Title: MXAN_4795 – CBS/transporter associated domain protein, Myxococcus xanthus

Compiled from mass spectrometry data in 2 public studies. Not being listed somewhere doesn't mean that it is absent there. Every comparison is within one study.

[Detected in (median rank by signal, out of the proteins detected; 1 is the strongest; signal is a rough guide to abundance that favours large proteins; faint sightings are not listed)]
• cultured cells  no. 1500 of 4500 (2 studies, 1000 to 1900)

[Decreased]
• ddiA deletion vs wild type — exponentially growing suspension cultures of Myxococcus xanthus DK1622 in CTT medium — 1.7x (n=4)
• ddiA deletion vs wild type, both treated with mitomycin C for 5 h — exponentially growing suspension cultures of Myxococcus xanthus DK1622 in CTT medium — 1.8x (n=4)